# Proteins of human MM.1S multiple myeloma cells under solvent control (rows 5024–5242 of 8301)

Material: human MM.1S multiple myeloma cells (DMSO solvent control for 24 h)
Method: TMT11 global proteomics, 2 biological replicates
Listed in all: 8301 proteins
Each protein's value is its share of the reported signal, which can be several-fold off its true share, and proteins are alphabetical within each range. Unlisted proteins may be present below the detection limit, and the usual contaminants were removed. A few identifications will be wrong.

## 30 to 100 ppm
Gene	Protein id	Name
ABRAXAS1	Q6UWZ7	BRCA1-A complex subunit Abraxas 1
ACBD7	Q8N6N7	Acyl-CoA-binding domain-containing protein 7
ACYP2	P14621	Acylphosphatase-2
AFF4	Q9UHB7	AF4/FMR2 family member 4
ALG8	Q9BVK2	Dolichyl pyrophosphate Glc1Man9GlcNAc2 alpha-1,3-glucosyltransferase
ALKBH7	Q9BT30	Alpha-ketoglutarate-dependent dioxygenase alkB homolog 7, mitochondrial
AMFR	Q9UKV5	E3 ubiquitin-protein ligase AMFR
ANXA1	P04083	Annexin A1
AP5Z1	O43299	AP-5 complex subunit zeta-1
ARHGAP5	Q13017	Rho GTPase-activating protein 5
ARL5A	Q9Y689	ADP-ribosylation factor-like protein 5A
ARSB	P15848	Arylsulfatase B
ASF1B	Q9NVP2	Histone chaperone ASF1B
ASRGL1	Q7L266	Isoaspartyl peptidase/L-asparaginase
ATAD5	Q96QE3	ATPase family AAA domain-containing protein 5
ATPAF2	Q8N5M1	ATP synthase mitochondrial F1 complex assembly factor 2
BAP1	Q92560	Ubiquitin carboxyl-terminal hydrolase BAP1
BCKDK	O14874	Branched-chain alpha-ketoacid dehydrogenase kinase
BDH2	Q9BUT1	Dehydrogenase/reductase SDR family member 6
BOLA3	Q53S33	BolA-like protein 3
BPGM	P07738	Bisphosphoglycerate mutase
BRMS1	Q9HCU9	Breast cancer metastasis-suppressor 1
C11orf54	Q9H0W9	Ester hydrolase C11orf54
C1GALT1	Q9NS00	Glycoprotein-N-acetylgalactosamine 3-beta-galactosyltransferase 1
C8orf33	Q9H7E9	UPF0488 protein C8orf33
CASP8AP2	Q9UKL3	CASP8-associated protein 2
CBFA2T3	O75081	Protein CBFA2T3
CCDC127	Q96BQ5	Coiled-coil domain-containing protein 127
CCDC69	A6NI79	Coiled-coil domain-containing protein 69
CCNH	P51946	Cyclin-H
CDAN1	Q8IWY9	Codanin-1
CDCA3	Q99618	Cell division cycle-associated protein 3
CDKN1B	P46527	Cyclin-dependent kinase inhibitor 1B
CENPL	Q8N0S6	Centromere protein L
CENPV	Q7Z7K6	Centromere protein V
CEP43	O95684	Centrosomal protein 43
CFAP410	O43822	Cilia- and flagella-associated protein 410
CHD9	Q3L8U1	Chromodomain-helicase-DNA-binding protein 9
CHMP6	Q96FZ7	Charged multivesicular body protein 6
CIAO2A	Q9H5X1	Cytosolic iron-sulfur assembly component 2A
CNPY4	Q8N129	Protein canopy homolog 4
COTL1	Q14019	Coactosin-like protein
CRIPT	Q9P021	Cysteine-rich PDZ-binding protein
CTC1	Q2NKJ3	CST complex subunit CTC1
DCAF11	Q8TEB1	DDB1- and CUL4-associated factor 11
DCLRE1C	Q96SD1	Protein artemis
DCTN5	Q9BTE1	Dynactin subunit 5
DENND5B	Q6ZUT9	DENN domain-containing protein 5B
DNAJB2	P25686	DnaJ homolog subfamily B member 2
DNAJC5	Q9H3Z4	DnaJ homolog subfamily C member 5
DTNBP1	Q96EV8	Dysbindin
DUSP11	O75319	RNA/RNP complex-1-interacting phosphatase
DYNLL1	P63167	Dynein light chain 1, cytoplasmic
E2F3	O00716	Transcription factor E2F3
ELP6	Q0PNE2	Elongator complex protein 6
EPN2	O95208	Epsin-2
ERCC1	P07992	DNA excision repair protein ERCC-1
ERLIN1	O75477	Erlin-1
EXOSC4	Q9NPD3	Exosome complex component RRP41
FAM98C	Q17RN3	Protein FAM98C
FARP1	Q9Y4F1	FERM, ARHGEF and pleckstrin domain-containing protein 1
FBP1	P09467	Fructose-1,6-bisphosphatase 1
FBXO11	Q86XK2	F-box only protein 11
FBXO42	Q6P3S6	F-box only protein 42
FBXO9	Q9UK97	F-box only protein 9
FHIT	P49789	Bis(5'-adenosyl)-triphosphatase
FLYWCH1	Q4VC44	FLYWCH-type zinc finger-containing protein 1
FNTB	P49356	Protein farnesyltransferase subunit beta
FTH1	P02794	Ferritin heavy chain
GALT	P07902	Galactose-1-phosphate uridylyltransferase
GEMIN8	Q9NWZ8	Gem-associated protein 8
GGNBP2	Q9H3C7	Gametogenetin-binding protein 2
GINS1	Q14691	DNA replication complex GINS protein PSF1
GINS2	Q9Y248	DNA replication complex GINS protein PSF2
GLRX5	Q86SX6	Glutaredoxin-related protein 5, mitochondrial
GOLGA7	Q7Z5G4	Golgin subfamily A member 7
GPATCH2	Q9NW75	G patch domain-containing protein 2
GPN1	Q9HCN4	GPN-loop GTPase 1
GPR89A/GPR89B	B7ZAQ6	Golgi pH regulator A
GSPT2	Q8IYD1	Eukaryotic peptide chain release factor GTP-binding subunit ERF3B
GTPBP6	O43824	Putative GTP-binding protein 6
GTPBP8	Q8N3Z3	GTP-binding protein 8
HAUS8	Q9BT25	HAUS augmin-like complex subunit 8
HDAC3	O15379	Histone deacetylase 3
HDAC9	Q9UKV0	Histone deacetylase 9
HDDC3	Q8N4P3	Guanosine-3',5'-bis(diphosphate) 3'-pyrophosphohydrolase MESH1
HERPUD1	Q15011	Homocysteine-responsive endoplasmic reticulum-resident ubiquitin-like domain member 1 protein
HINT3	Q9NQE9	Adenosine 5'-monophosphoramidase HINT3
HMGXB4	Q9UGU5	HMG domain-containing protein 4
INTS15	Q96N11	Integrator complex subunit 15
IPO13	O94829	Importin-13
IRF3	Q14653	Interferon regulatory factor 3
IRS2	Q9Y4H2	Insulin receptor substrate 2
ITPRID2	P28290	Protein ITPRID2
KCTD5	Q9NXV2	BTB/POZ domain-containing protein KCTD5
KIAA2013	Q8IYS2	Uncharacterized protein KIAA2013
LCOR	Q96JN0	Ligand-dependent corepressor
LENG1	Q96BZ8	Leukocyte receptor cluster member 1
LSM3	P62310	U6 snRNA-associated Sm-like protein LSm3
MAGI2	Q86UL8	Membrane-associated guanylate kinase, WW and PDZ domain-containing protein 2
MAN2C1	Q9NTJ4	Alpha-mannosidase 2C1
MANBA	O00462	Beta-mannosidase
MAPDA	Q6DHV7	N6-Methyl-AMP deaminase
MAPK12	P53778	Mitogen-activated protein kinase 12
MAPK8	P45983	Mitogen-activated protein kinase 8
MAPKAP1	Q9BPZ7	Target of rapamycin complex 2 subunit MAPKAP1
MED25	Q71SY5	Mediator of RNA polymerase II transcription subunit 25
MED26	O95402	Mediator of RNA polymerase II transcription subunit 26
MED6	O75586	Mediator of RNA polymerase II transcription subunit 6
MELK	Q14680	Maternal embryonic leucine zipper kinase
Mgu	P10746	Uroporphyrinogen-III synthase
MIEF1	Q9NQG6	Mitochondrial dynamics protein MIEF1
MIEN1	Q9BRT3	Migration and invasion enhancer 1
MRPL57	Q9BQC6	Large ribosomal subunit protein mL63
MRPS24	Q96EL2	Small ribosomal subunit protein uS3m
MSRA	Q9UJ68	Mitochondrial peptide methionine sulfoxide reductase
MYH14	Q7Z406	Myosin-14
MYO1B	O43795	Unconventional myosin-Ib
NDNF	Q8TB73	Protein NDNF
NDUFAF5	Q5TEU4	Arginine-hydroxylase NDUFAF5, mitochondrial
NDUFB4	O95168	NADH dehydrogenase [ubiquinone] 1 beta subcomplex subunit 4
NDUFB9	Q9Y6M9	NADH dehydrogenase [ubiquinone] 1 beta subcomplex subunit 9
NF1	P21359	Neurofibromin
NMRK1	Q9NWW6	Nicotinamide riboside kinase 1
NOTCH1	P46531	Neurogenic locus notch homolog protein 1
NRDE2	Q9H7Z3	Nuclear exosome regulator NRDE2
NT5C3B	Q969T7	7-methylguanosine phosphate-specific 5'-nucleotidase
NUDT1	P36639	Oxidized purine nucleoside triphosphate hydrolase
NUDT3	O95989	Diphosphoinositol polyphosphate phosphohydrolase 1
NUDT4	Q9NZJ9	Diphosphoinositol polyphosphate phosphohydrolase 2
ODF2	Q5BJF6	Outer dense fiber protein 2
PARP12	Q9H0J9	Protein mono-ADP-ribosyltransferase PARP12
PARP2	Q9UGN5	Poly [ADP-ribose] polymerase 2
PCBD2	Q9H0N5	Pterin-4-alpha-carbinolamine dehydratase 2
PDSS2	Q86YH6	All trans-polyprenyl-diphosphate synthase PDSS2
PHF1	O43189	PHD finger protein 1
PHF2	O75151	Lysine-specific demethylase PHF2
PIP4K2B	P78356	Phosphatidylinositol 5-phosphate 4-kinase type-2 beta
PLA2G15	Q8NCC3	Lysosomal phospholipase A and acyltransferase
PLCD1	P51178	1-phosphatidylinositol 4,5-bisphosphate phosphodiesterase delta-1
POLR2I	P36954	DNA-directed RNA polymerase II subunit RPB9
POU2AF1	Q16633	POU domain class 2-associating factor 1
PPFIBP2	Q8ND30	Liprin-beta-2
PPP1CC	P36873	Serine/threonine-protein phosphatase PP1-gamma catalytic subunit
PPP1R11	O60927	E3 ubiquitin-protein ligase PPP1R11
PPP1R13L	Q8WUF5	RelA-associated inhibitor
PRKACB	P22694	cAMP-dependent protein kinase catalytic subunit beta
PRMT7	Q9NVM4	Protein arginine N-methyltransferase 7
PTMS	P20962	Parathymosin
PURB	Q96QR8	Transcriptional regulator protein Pur-beta
R3HDM4	Q96D70	R3H domain-containing protein 4
RAB12	Q6IQ22	Ras-related protein Rab-12
RAB8B	Q92930	Ras-related protein Rab-8B
RAI1	Q7Z5J4	Retinoic acid-induced protein 1
RAP1A	P62834	Ras-related protein Rap-1A
RASSF2	P50749	Ras association domain-containing protein 2
REXO1	Q8N1G1	RNA exonuclease 1 homolog
RFT1	Q96AA3	Man(5)GlcNAc(2)-PP-dolichol translocation protein RFT1
RHBDF2	Q6PJF5	Inactive rhomboid protein 2
RHOT1	Q8IXI2	Mitochondrial Rho GTPase 1
RLF	Q13129	Zinc finger protein Rlf
RNF181	Q9P0P0	E3 ubiquitin-protein ligase RNF181
RNF220	Q5VTB9	E3 ubiquitin-protein ligase RNF220
RPAIN	Q86UA6	RPA-interacting protein
RPL37	P61927	Large ribosomal subunit protein eL37
RPLP1	P05386	Large ribosomal subunit protein P1
RPS6KB2	Q9UBS0	Ribosomal protein S6 kinase beta-2
RPS6KC1	Q96S38	Ribosomal protein S6 kinase delta-1
RSRC1	Q96IZ7	Serine/Arginine-related protein 53
RTEL1	Q9NZ71	Regulator of telomere elongation helicase 1
RWDD1	Q9H446	RWD domain-containing protein 1
SAMD1	Q6SPF0	Sterile alpha motif domain-containing protein 1
SCO2	O43819	Protein SCO2 homolog, mitochondrial
SDC1	P18827	Syndecan-1
SGF29	Q96ES7	SAGA-associated factor 29
SGO1	Q5FBB7	Shugoshin 1
SIN3B	O75182	Paired amphipathic helix protein Sin3b
SIRT3	Q9NTG7	NAD-dependent protein deacetylase sirtuin-3, mitochondrial
SIRT5	Q9NXA8	NAD-dependent protein deacylase sirtuin-5, mitochondrial
SLC25A15	Q9Y619	Mitochondrial ornithine transporter 1
SLC25A40	Q8TBP6	Mitochondrial glutathione transporter SLC25A40
SUN1	O94901	SUN domain-containing protein 1
SURF1	Q15526	Surfeit locus protein 1
TAF3	Q5VWG9	Transcription initiation factor TFIID subunit 3
TATDN3	Q17R31	Deoxyribonuclease TATDN3
TBPL1	P62380	TATA box-binding protein-like 1
TDG	Q13569	G/T mismatch-specific thymine DNA glycosylase
TENT5C	Q5VWP2	Terminal nucleotidyltransferase 5C
TIMM23/TIMM23B	O14925	Mitochondrial import inner membrane translocase subunit Tim23
TMEM126A	Q9H061	Transmembrane protein 126A
TMEM165	Q9HC07	Putative divalent cation/proton antiporter TMEM165
TMEM87A	Q8NBN3	Transmembrane protein 87A
TNK2	Q07912	Activated CDC42 kinase 1
TPRN	Q4KMQ1	Taperin
TRAF5	O00463	TNF receptor-associated factor 5
TRAF7	Q6Q0C0	E3 ubiquitin-protein ligase TRAF7
TRAPPC14	Q8WVR3	Trafficking protein particle complex subunit 14
TRIAP1	O43715	TP53-regulated inhibitor of apoptosis 1
TRIM41	Q8WV44	E3 ubiquitin-protein ligase TRIM41
TRPT1	Q86TN4	tRNA 2'-phosphotransferase 1
TSR3	Q9UJK0	18S rRNA aminocarboxypropyltransferase
TST	Q16762	Thiosulfate sulfurtransferase
TTC12	Q9H892	Tetratricopeptide repeat protein 12
TTC14	Q96N46	Tetratricopeptide repeat protein 14
TUBGCP6	Q96RT7	Gamma-tubulin complex component 6
TUFT1	Q9NNX1	Tuftelin
TXNRD2	Q9NNW7	Thioredoxin reductase 2, mitochondrial
UBE2V1	Q13404	Ubiquitin-conjugating enzyme E2 variant 1
UBXN2A	P68543	UBX domain-containing protein 2A
ULK3	Q6PHR2	Serine/threonine-protein kinase ULK3
UQCC2	Q9BRT2	Ubiquinol-cytochrome c reductase complex assembly factor 2
USF2	Q15853	Upstream stimulatory factor 2
USP25	Q9UHP3	Ubiquitin carboxyl-terminal hydrolase 25
USP38	Q8NB14	Ubiquitin carboxyl-terminal hydrolase 38
WARS2	Q9UGM6	Tryptophan--tRNA ligase, mitochondrial
WIPI1	Q5MNZ9	WD repeat domain phosphoinositide-interacting protein 1
ZFPL1	O95159	Zinc finger protein-like 1
ZNF280D	Q6N043	Zinc finger protein 280D
ZNF593	O00488	Zinc finger protein 593